**SACS (Sacsin molecular chaperone) in Bos taurus**

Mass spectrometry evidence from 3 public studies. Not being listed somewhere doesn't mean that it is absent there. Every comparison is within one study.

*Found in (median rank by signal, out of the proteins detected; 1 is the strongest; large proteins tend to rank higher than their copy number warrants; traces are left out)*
• granulosa cells — #1700 of 4100 (1 study)
• MDBK cells (Bos taurus with Caprine alphaherpesvirus 1) — #1900 of 3100 (1 study)
• MDBK cells — #2000 of 3100 (1 study)

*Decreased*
• conventional differentiation medium vs undifferentiated myoblasts in myoblast medium — primary bovine myoblast lines derived from skeletal muscle and expanded in culture — 1.5x (n=2)